# A0ABI7VVB3 – ADP/ATP translocase in Felis catus

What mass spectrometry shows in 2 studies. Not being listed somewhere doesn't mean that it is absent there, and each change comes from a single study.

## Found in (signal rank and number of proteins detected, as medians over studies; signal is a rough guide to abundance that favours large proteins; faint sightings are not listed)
  brain — #360 of 1300 (1 study)
  renal medulla — #540 of 2400 (1 study)
  renal cortex — #730 of 2600 (1 study)